## Multiple virulence factor regulator MvfR (mvfR) in Pseudomonas aeruginosa

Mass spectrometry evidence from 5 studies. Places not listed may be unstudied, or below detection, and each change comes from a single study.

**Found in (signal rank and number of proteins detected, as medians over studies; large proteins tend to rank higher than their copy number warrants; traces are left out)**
- cultured cells [no. 2000 of 3400 (4 studies, 1700 to 2600)]

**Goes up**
- nutrient-replete growth vs 48 h nitrogen starvation — Pseudomonas aeruginosa UCBPP-PA14 cells in MOPS minimal medium — 14-fold (n=4)

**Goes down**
- hydrogen peroxide (2 h) vs untreated 2 h control — Pseudomonas aeruginosa clinical isolate LESB58 grown in cation-adjusted Mueller-Hinton broth — 2.2-fold (n=4)